ZEAMMB73_Zm00001d033480 (5-methyltetrahydropteroyltriglutamate--homocysteine methyltransferase) in Zea mays [A0A1D6KZ65]

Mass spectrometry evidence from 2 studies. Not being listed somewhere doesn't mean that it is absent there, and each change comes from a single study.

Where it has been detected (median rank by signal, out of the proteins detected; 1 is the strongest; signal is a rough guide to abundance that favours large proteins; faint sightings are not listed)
callus; rank 370 of 1400 (1 study)
embryo; rank 420 of 1700 (1 study)
root; rank 520 of 2200 (1 study)